Phaeodactylum tricornutum cells in nitrogen-free versus nitrogen-rich medium (rows 1–286 of 859)

Cultures of the model diatom Phaeodactylum tricornutum were grown for a week either in seawater medium enriched in nitrate and phosphate or in the same medium with no added nitrate. Nitrogen starvation halts growth in diatoms, lowers chlorophyll and photosynthetic capacity, and redirects carbon toward storage lipids. Equal amounts of whole-cell protein were compared by label-free mass spectrometry.

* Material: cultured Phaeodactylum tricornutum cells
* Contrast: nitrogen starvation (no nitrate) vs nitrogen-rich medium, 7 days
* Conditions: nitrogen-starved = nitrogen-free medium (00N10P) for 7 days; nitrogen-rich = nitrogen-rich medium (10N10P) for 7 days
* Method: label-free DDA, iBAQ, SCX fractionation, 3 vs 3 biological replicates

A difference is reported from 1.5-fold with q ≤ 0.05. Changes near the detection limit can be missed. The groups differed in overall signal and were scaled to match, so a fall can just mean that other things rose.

Of 3399 proteins tested, 400 were higher and 459 lower in “nitrogen-starved” than in “nitrogen-rich”.

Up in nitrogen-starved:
id,protein name,fold change,replicates agreeing
Phatr3_EG00333.p1,,860×,3/3
Phatr3_J55010.p1,Predicted protein {ECO:0000313,640×,3/3
Phatr3_EG00979.p1,,110×,3/3
Phatr3_J45057.p1,Predicted protein {ECO:0000313,28×,3/3
Phatr3_J20424.p1,Urea transporter {ECO:0000313,25×,3/3
Phatr3_J45899.p1,Predicted protein {ECO:0000313,24×,3/3
Phatr3_J48383.p1,Predicted protein {ECO:0000313,21×,3/3
Phatr3_J51092.p1,Glutamine synthetase {ECO:0000256,20×,3/3
Phatr3_J47765.p1,Predicted protein {ECO:0000313,20×,3/3
Phatr3_J49924.p1,Predicted protein {ECO:0000313,19×,3/3
Phatr3_J45054.p1,Predicted protein {ECO:0000313,16×,3/3
Phatr3_J52325.p1,Predicted protein {ECO:0000313,16×,3/3
Phatr3_J50336.p1,Predicted protein {ECO:0000313,16×,3/3
Phatr3_J43363.p1,Predicted protein {ECO:0000313,15×,3/3
Phatr3_J50492.p1,Predicted protein {ECO:0000313,15×,3/3
Phatr3_J46531.p1,Predicted protein {ECO:0000313,14×,3/3
Phatr3_J50345.p1,Predicted protein {ECO:0000313,14×,3/3
Phatr3_J46917.p1,Predicted protein {ECO:0000313,14×,3/3
Phatr3_J47436.p1,Predicted protein {ECO:0000313,12×,3/3
Phatr3_J54319.p1,Predicted protein {ECO:0000313,12×,3/3
Phatr3_J16807.p1,Predicted protein {ECO:0000313,12×,3/3
Phatr3_J43744.p1,Predicted protein {ECO:0000313,12×,3/3
Phatr3_J41063.p1,Predicted protein {ECO:0000313,12×,3/3
Phatr3_J44249.p1,Predicted protein {ECO:0000313,11×,3/3
Phatr3_J47338.p1,Predicted protein {ECO:0000313,11×,3/3
Phatr3_J33907.p1,Predicted protein {ECO:0000313,11×,3/3
Phatr3_J43132.p1,Predicted protein {ECO:0000313,11×,3/3
Phatr3_J42531.p1,Predicted protein {ECO:0000313,11×,3/3
FABFB,3-oxoacyl-,10×,3/3
Phatr3_EG02532.p1,Predicted protein {ECO:0000313,9.6×,3/3
Phatr3_J16581.p1,Predicted protein {ECO:0000313,9.5×,3/3
Phatr3_J32471.p1,Predicted protein {ECO:0000313,9.5×,3/3
Phatr3_J44393.p1,Predicted protein {ECO:0000313,9.3×,3/3
Phatr3_J49409.p1,Predicted protein {ECO:0000313,9.2×,3/3
Phatr3_J43954.p1,Predicted protein {ECO:0000313,9.2×,3/3
Phatr3_J36426.p1,Predicted protein {ECO:0000313,8.9×,3/3
FUM1,Precursor of fumarase fumarase {ECO:0000313,8.9×,3/3
Phatr3_J42949.p1,Predicted protein {ECO:0000313,8.8×,3/3
Phatr3_J35590.p1,Predicted protein {ECO:0000313,8.7×,3/3
Phatr3_J45206.p1,Predicted protein {ECO:0000313,8.6×,3/3
Phatr3_EG02252.p1,Predicted protein {ECO:0000313,8.5×,3/3
Phatr3_J43763.p1,Predicted protein {ECO:0000313,8.3×,3/3
Phatr3_J44050.p1,Predicted protein {ECO:0000313,8.2×,3/3
Phatr3_J43563.p1,Predicted protein {ECO:0000313,7.9×,3/3
Phatr3_J42577.p1,Predicted protein {ECO:0000313,7.8×,3/3
Phatr3_J46711.p1,Predicted protein {ECO:0000313,7.6×,3/3
Phatr3_EG02497.p1,Predicted protein {ECO:0000313,7.6×,3/3
PGP_2,Phosphoglycolate phosphatase {ECO:0000313,7.5×,3/3
Phatr3_J47192.p1,Predicted protein {ECO:0000313,7.5×,3/3
Phatr3_EG00157.p1,,7.1×,3/3
Phatr3_J43774.p1,Predicted protein {ECO:0000313,7.1×,3/3
Phatr3_J11131.p1,Predicted protein {ECO:0000313,7.1×,3/3
Phatr3_J21744.p1,Predicted protein {ECO:0000313,7.1×,3/3
Phatr3_J44386.p1,Predicted protein {ECO:0000313,6.9×,3/3
Phatr3_J34088.p1,Predicted protein {ECO:0000313,6.9×,3/3
Phatr3_J44174.p1,5-Nucleotidase or metallophosphoesterase {ECO:0000313,6.8×,3/3
Phatr3_J26290.p1,Predicted protein {ECO:0000313,6.8×,3/3
Phatr3_J36197.p1,Predicted protein {ECO:0000313,6.8×,3/3
Phatr3_EG01550.p1,,6.7×,3/3
Phatr3_J18345.p1,Predicted protein {ECO:0000313,6.7×,3/3
Phatr3_J48060.p1,Predicted protein {ECO:0000313,6.6×,3/3
Phatr3_J44060.p1,Predicted protein {ECO:0000313,6.6×,3/3
Phatr3_J49644.p1,Predicted protein {ECO:0000313,6.5×,3/3
Phatr3_J45524.p1,Predicted protein {ECO:0000313,6.4×,3/3
Phatr3_J33329.p1,Predicted protein {ECO:0000313,6.3×,3/3
Phatr3_J54476.p1,Formidase {ECO:0000313,6.3×,3/3
Phatr3_J9017.p1,Predicted protein {ECO:0000313,6×,3/3
Phatr3_J48203.p1,Predicted protein {ECO:0000313,6×,3/3
Phatr3_draftJ1435.p1,Predicted protein {ECO:0000313,6×,3/3
Phatr3_J43215.p1,Predicted protein {ECO:0000313,5.9×,3/3
Phatr3_J49782.p1,Predicted protein {ECO:0000313,5.9×,3/3
Phatr3_J13095.p1,Predicted protein {ECO:0000313,5.9×,3/3
Phatr3_J50435.p1,Predicted protein {ECO:0000313,5.9×,3/3
Phatr3_J49218.p1,Predicted protein {ECO:0000313,5.8×,3/3
SAD,Predicted protein {ECO:0000313,5.8×,3/3
Phatr3_J11217.p1,,5.7×,3/3
Phatr3_EG01584.p1,,5.7×,3/3
Phatr3_J52619.p1,Purine permease {ECO:0000313,5.6×,3/3
Phatr3_J42658.p1,Predicted protein {ECO:0000313,5.6×,3/3
Phatr3_J14762.p1,Isocitrate dehydrogenase {ECO:0000313,5.6×,3/3
Phatr3_draftJ1686.p1,Predicted protein {ECO:0000313,5.6×,3/3
Phatr3_EG01640.p1,,5.5×,3/3
Phatr3_EG02228.p1,Predicted protein {ECO:0000313,5.5×,3/3
Phatr3_J43364.p1,Predicted protein {ECO:0000313,5.5×,3/3
Phatr3_J46687.p1,Predicted protein {ECO:0000313,5.5×,3/3
Phatr3_J42689.p1,Predicted protein {ECO:0000313,5.5×,3/3
Phatr3_J13725.p1,Predicted protein {ECO:0000313,5.4×,3/3
Phatr3_EG02262.p1,Predicted protein {ECO:0000313,5.4×,3/3
Phatr3_J47097.p1,Predicted protein {ECO:0000313,5.4×,3/3
Phatr3_J46750.p1,Predicted protein {ECO:0000313,5.3×,3/3
Phatr3_EG01674.p1,,5.3×,3/3
GLTD,Synthase of glutamate synthase {ECO:0000313,5.3×,3/3
GLNA,"GLNA, glutamine synthase {ECO:0000313",5.3×,3/3
Phatr3_J19659.p1,Iron-containing dehydrogenase {ECO:0000313,5.2×,3/3
Phatr3_J10363.p1,Predicted protein {ECO:0000313,5.2×,3/3
Phatr3_J43904.p1,Phytoene desaturase. zeta-carotene desaturase. bacterial-like protein {EC,5.1×,3/3
Phatr3_EG02361.p1,Predicted protein {ECO:0000313,5.1×,3/3
Phatr3_J48420.p1,Predicted protein {ECO:0000313,5×,3/3
Phatr3_J45990.p1,Predicted protein {ECO:0000313,4.9×,3/3
Phatr3_J48909.p1,Predicted protein {ECO:0000313,4.9×,3/3
Phatr3_J31133.p1,Predicted protein {ECO:0000313,4.9×,3/3
Phatr3_J49212.p1,Predicted protein {ECO:0000313,4.8×,3/3
Phatr3_J45308.p1,Ribokinase {ECO:0000313,4.7×,3/3
Phatr3_EG02554.p1,Predicted protein {ECO:0000313,4.7×,3/3
Phatr3_J33450.p1,Predicted protein {ECO:0000313,4.6×,3/3
Phatr3_J47737.p1,Predicted protein {ECO:0000313,4.6×,3/3
H3.3,Histone H3 {ECO:0000256,4.6×,3/3
Phatr3_J12808.p1,Amine oxidase {ECO:0000256,4.6×,3/3
YP_874403.1,ferredoxin,4.6×,3/3
Phatr3_J50148.p1,Predicted protein {ECO:0000313,4.6×,3/3
PDH1,"Precursor of dehydrogenase pyruvate dehydrogenase E1,",4.5×,3/3
Phatr3_J6025.p1,Predicted protein {ECO:0000313,4.5×,3/3
Phatr3_J42828.p1,Predicted protein {ECO:0000313,4.5×,3/3
Phatr3_J43179.p1,Predicted protein {ECO:0000313,4.5×,3/3
Phatr3_J49522.p1,5-hydroxyisourate hydrolase {ECO:0000256,4.5×,3/3
Phatr3_EG02549.p1,Predicted protein {ECO:0000313,4.4×,3/3
Phatr3_J44586.p1,,4.4×,3/3
Phatr3_J14143.p1,Predicted protein {ECO:0000313,4.4×,3/3
Phatr3_J48704.p1,Predicted protein {ECO:0000313,4.3×,3/3
Phatr3_J44318.p1,N-terminal histone linker H1 {ECO:0000313,4.3×,3/3
Phatr3_J48179.p1,Predicted protein {ECO:0000313,4.3×,3/3
Phatr3_J47001.p1,Predicted protein {ECO:0000313,4.3×,3/3
Phatr3_EG01208.p1,,4.3×,3/3
Phatr3_J12674.p1,Predicted protein {ECO:0000313,4.2×,3/3
Phatr3_EG00448.p1,,4.2×,3/3
Phatr3_J43124.p1,Predicted protein {ECO:0000313,4.2×,3/3
Phatr3_J48436.p1,Predicted protein {ECO:0000313,4.2×,3/3
Phatr3_J46579.p1,Predicted protein {ECO:0000313,4.1×,3/3

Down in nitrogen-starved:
id,protein,fold change,replicates agreeing
ISIP2A,Iron starvation induced protein {ECO:0000313,130×,3/3
PTSLC4-4,Predicted protein {ECO:0000313,120×,3/3
Phatr3_J49710.p1,Predicted protein {ECO:0000313,110×,2/2
Phatr3_J48901.p1,Predicted protein {ECO:0000313,91×,2/2
Phatr3_draftJ391.p1,Predicted protein {ECO:0000313,77×,3/3
CHLH,"Protoporphyrin IX magnesium chelatase, subunit H {ECO:0",71×,3/3
Phatr3_EG02394.p1,Predicted protein {ECO:0000313,71×,2/2
Phatr3_J25840.p1,Predicted protein {ECO:0000313,55×,3/3
Phatr3_J48315.p1,Predicted protein {ECO:0000313,47×,3/3
ZEP2,Precursor of protein zeaxanthin epoxidase-like protein {EC,42×,3/3
Phatr3_J46243.p1,Predicted protein {ECO:0000313,41×,3/3
Phatr3_J43961.p1,,41×,3/3
Phatr3_J14756.p1,Predicted protein {ECO:0000313,40×,2/2
Phatr3_J54986.p1,Cell surface protein {ECO:0000313,40×,2/2
Phatr3_draftJ1645.p1,Peroxidase domain-containing protein {ECO:0000313,38×,3/3
Phatr3_J49177.p1,Predicted protein {ECO:0000313,38×,2/2
Phatr3_J10666.p1,Predicted protein {ECO:0000313,37×,2/2
Phatr3_J18911.p1,Aspartate--ammonia ligase {ECO:0000313,37×,3/3
Phatr3_J55209.p1,,35×,3/3
Phatr3_J32401.p1,Predicted protein {ECO:0000313,35×,2/2
rpoC2,DNA-directed RNA polymerase subunit beta'',34×,3/3
Phatr3_J30810.p1,Predicted protein {ECO:0000313,32×,2/2
Phatr3_J44046.p1,Predicted protein {ECO:0000313,31×,2/2
Phatr3_J859.p1,Predicted protein {ECO:0000313,30×,3/3
Phatr3_J33017.p1,Predicted protein {ECO:0000313,30×,3/3
Phatr3_J21667.p1,Predicted protein {ECO:0000313,29×,3/3
Phatr3_J15980.p1,Predicted protein {ECO:0000313,28×,3/3
Phatr3_EG01907.p1,,28×,3/3
ISIP2B,Iron starvation induced protein {ECO:0000313,28×,3/3
Phatr3_J44138.p1,Predicted protein {ECO:0000313,27×,2/2
Phatr3_J44770.p1,Predicted protein {ECO:0000313,25×,2/2
Phatr3_J43299.p1,Predicted protein {ECO:0000313,25×,2/2
Phatr3_J23399.p1,,25×,3/3
Phatr3_J54143.p1,,24×,3/3
Phatr3_J44023.p1,Predicted protein {ECO:0000313,24×,3/3
Phatr3_J43827.p1,Predicted protein {ECO:0000313,24×,2/2
Phatr3_J49639.p1,Predicted protein {ECO:0000313,23×,2/2
Phatr3_J44831.p1,Predicted protein {ECO:0000313,23×,3/3
Phatr3_J54983.p1,Nitrate reductase {ECO:0000256,22×,3/3
Phatr3_J11358.p1,Predicted protein {ECO:0000313,21×,2/2
Phatr3_J54621.p1,,21×,2/2
Phatr3_J11843.p1,Predicted protein {ECO:0000313,20×,2/2
CPS-II,Predicted protein {ECO:0000313,20×,3/3
Phatr3_J46356.p1,,20×,2/2
Phatr3_EG02663.p1,Predicted protein {ECO:0000313,19×,2/2
Phatr3_J45373.p1,Predicted protein {ECO:0000313,19×,3/3
ZEP1,Zeaxanthin epoxidase {ECO:0000313,18×,3/3
Phatr3_J48977.p1,Predicted protein {ECO:0000313,18×,2/2
CRTISO5,"CRTISO5 carotenoid isomerase 5,phytoene dehydrogenase-r",18×,3/3
Phatr3_J50310.p1,Predicted protein {ECO:0000313,18×,2/2
Phatr3_J49064.p1,Predicted protein {ECO:0000313,17×,3/3
HEME_1,Uroporphyrinogen decarboxylase {ECO:0000256,16×,2/2
ZDS,Zeta-carotene desaturase {ECO:0000313,16×,3/3
Phatr3_J23811.p1,Predicted protein {ECO:0000313,16×,3/3
Phatr3_J48427.p1,Predicted protein {ECO:0000313,16×,2/2
ACL,Atp-citrate synthase {ECO:0000313,15×,3/3
Phatr3_J43016.p1,Predicted protein {ECO:0000313,15×,3/3
Phatr3_J25974.p1,Predicted protein {ECO:0000313,15×,3/3
Phatr3_J40606.p1,Predicted protein {ECO:0000313,15×,2/2
Phatr3_J22113.p1,,15×,3/3
Phatr3_EG02215.p1,Predicted protein {ECO:0000313,15×,3/3
Phatr3_EG02590.p1,Predicted protein {ECO:0000313,15×,2/2
YP_874449.1,phenylalanine tRNA synthetase,15×,3/3
Phatr3_J11318.p1,Predicted protein {ECO:0000313,14×,2/2
Phatr3_draftJ590.p1,,14×,3/3
Phatr3_J47420.p1,,14×,2/2
Phatr3_J49310.p1,Predicted protein {ECO:0000313,14×,2/2
Phatr3_J12113.p1,Predicted protein {ECO:0000313,14×,2/2
Phatr3_J49151.p1,Predicted protein {ECO:0000313,14×,3/3
Phatr3_J44816.p1,Predicted protein {ECO:0000313,13×,3/3
FAO1,Peroxisomal bifunctional enzyme {ECO:0000313,13×,3/3
Phatr3_J33768.p1,Predicted protein {ECO:0000313,13×,3/3
Phatr3_J41029.p1,Predicted protein {ECO:0000313,13×,3/3
Phatr3_J44084.p1,Predicted protein {ECO:0000313,13×,3/3
TRPB,"Tryptophan synthase, beta chain {ECO:0000313",13×,3/3
Phatr3_J14327.p1,Predicted protein {ECO:0000313,13×,2/2
Phatr3_J432.p1,Myosin D {ECO:0000313,13×,3/3
Phatr3_J16606.p1,Predicted protein {ECO:0000313,13×,2/2
Phatr3_J42998.p1,,13×,3/3
Phatr3_EG02178.p1,,13×,3/3
Phatr3_J43280.p1,Predicted protein {ECO:0000313,13×,2/2
Phatr3_J37749.p1,Predicted protein {ECO:0000313,12×,3/3
Phatr3_EG02631.p1,,12×,2/2
Phatr3_J29967.p1,Predicted protein {ECO:0000313,12×,3/3
Phatr3_J11916.p1,Predicted protein {ECO:0000313,12×,3/3
Phatr3_J46193.p1,Predicted protein {ECO:0000313,12×,3/3
Phatr3_draftJ1731.p1,Predicted protein {ECO:0000313,12×,2/2
Phatr3_J48967.p1,Predicted protein {ECO:0000313,12×,2/2
Phatr3_J44535.p1,Predicted protein {ECO:0000313,12×,3/3
Phatr3_J45513.p1,Predicted protein {ECO:0000313,11×,2/2
Phatr3_J43061.p1,Predicted protein {ECO:0000313,11×,3/3
Phatr3_J39648.p1,Predicted protein {ECO:0000313,11×,3/3
Phatr3_J29824.p1,Predicted protein {ECO:0000313,11×,3/3
Phatr3_J43106.p1,Predicted protein {ECO:0000313,11×,3/3
Phatr3_J25218.p1,Predicted protein {ECO:0000313,11×,3/3
Phatr3_J51720.p1,Fumarate reductase flavoprotein {ECO:0000313,11×,2/2
HEME,Uroporphyrinogen decarboxylase {ECO:0000313,11×,3/3
Phatr3_J11441.p1,DNA-directed RNA polymerase {ECO:0000256,11×,3/3
Phatr3_J12241.p1,Predicted protein {ECO:0000313,10×,3/3
TPS1,Bifunctional trehalose-6-phosphate synthase {ECO:0000313,10×,3/3
Phatr3_J54586.p1,Putative uncharacterized protein {ECO:0000313,10×,3/3
Phatr3_J41667.p1,Autophagy-related protein 3 {ECO:0000256,10×,3/3
ATPASE1-2B,"P2B, P type ATPase {ECO:0000313",10×,3/3
Phatr3_J16891.p1,Predicted protein {ECO:0000313,10×,3/3
Phatr3_J29502.p1,,10×,3/3
Phatr3_J12121.p1,Predicted protein {ECO:0000313,10×,3/3
Phatr3_J16490.p1,Predicted protein {ECO:0000313,10×,3/3
Phatr3_J43171.p1,Predicted protein {ECO:0000313,9.9×,2/2
Phatr3_J6402.p1,Predicted protein {ECO:0000313,9.9×,3/3
Phatr3_J44266.p1,Predicted protein {ECO:0000313,9.8×,2/2
AOX1,Acyl-coenzyme A oxidase {ECO:0000256,9.8×,3/3
Phatr3_EG02242.p1,Predicted protein {ECO:0000313,9.8×,3/3
Phatr3_J16540.p1,Predicted protein {ECO:0000313,9.6×,3/3
GPI_2,Glucose-6-phosphate isomerase {ECO:0000256,9.6×,3/3
PFK_1,Pyrophosphate-dependent phosphofructose kinase {ECO:,9.6×,2/2
Phatr3_J42592.p1,Predicted protein {ECO:0000313,9.5×,3/3
Phatr3_J13205.p1,Predicted protein {ECO:0000313,9.5×,3/3
Phatr3_J27851.p1,,9.4×,3/3
Phatr3_EG01034.p1,,9.3×,2/2
Phatr3_J2936.p1,,9.3×,3/3
Phatr3_J22703.p1,Predicted protein {ECO:0000313,9.3×,3/3
RPN8,Regulatory proteasome non-atpase subunit 8 {ECO:0000313,9.2×,3/3
Phatr3_J1874.p1,Predicted protein {ECO:0000313,9.2×,3/3
PPO,Protoporphyrinogen oxidase {ECO:0000313,9.1×,3/3
Phatr3_J36362.p1,Peptidyl-prolyl cis-trans isomerase {ECO:0000256,9.1×,2/2
Phatr3_EG01590.p1,,9×,2/2
Phatr3_J33199.p1,Predicted protein {ECO:0000313,9×,2/2
LUT1-1,Lutein deficient 1-like protein {ECO:0000313,9×,3/3

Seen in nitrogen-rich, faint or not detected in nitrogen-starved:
id,name,replicates detected
PTSLC4-2,Solute carrier protein 4 famil,3/3
Phatr3_J47667.p1,Predicted protein {ECO:0000313,3/3
Phatr3_EG01468.p1,,3/3
Phatr3_EG00759.p1,,3/3
Phatr3_EG02656.p1,Predicted protein {ECO:0000313,3/3
Phatr3_J48511.p1,Predicted protein {ECO:0000313,3/3
Phatr3_J45119.p1,Predicted protein {ECO:0000313,3/3
Phatr3_J26029.p1,Predicted protein {ECO:0000313,3/3
Phatr3_J42496.p1,Predicted protein {ECO:0000313,3/3
CATR2,Caltractin {ECO:0000313,3/3
Phatr3_J23833.p1,Predicted protein {ECO:0000313,3/3
Phatr3_J12157.p1,Predicted protein {ECO:0000313,3/3
YP_874432.1,hypothetical protein PhtrCp075,3/3
Phatr3_EG01803.p1,,3/3
SYTB,Predicted protein {ECO:0000313,3/3
Phatr3_EG02246.p1,Predicted protein {ECO:0000313,3/3
Phatr3_J47612.p1,Predicted protein {ECO:0000313,3/3
Phatr3_J32218.p1,Predicted protein {ECO:0000313,3/3
Phatr3_J52367.p1,,3/3
Phatr3_J35637.p1,Predicted protein {ECO:0000313,3/3
Phatr3_J45125.p1,Predicted protein {ECO:0000313,3/3
Phatr3_draftJ559.p1,,3/3
Phatr3_J40461.p1,Predicted protein {ECO:0000313,3/3
Phatr3_J23723.p1,Predicted protein {ECO:0000313,3/3
Phatr3_EG00577.p1,,3/3
Phatr3_J8866.p1,Predicted protein {ECO:0000313,3/3
Phatr3_J10524.p1,Predicted protein {ECO:0000313,3/3
Phatr3_EG00472.p1,,3/3
Phatr3_J48204.p1,Long-chain-alcohol oxidase {ECO:0000256,3/3
Phatr3_EG00544.p1,,3/3

Proteins for scavenging and assimilating nitrogen rise in starved cells, including a urea transporter, glutamine synthetase and the purine-degrading 5-hydroxyisourate hydrolase, along with the fatty acid synthesis enzyme FABF. Falling proteins include the chlorophyll biosynthesis enzyme magnesium chelatase subunit H, zeaxanthin epoxidase, the iron uptake proteins ISIP2A and ISIP2B, and the plastid RNA polymerase subunit rpoC2. Because equal protein amounts were compared while starved cells lose protein and chloroplast content, all changes are relative to total protein.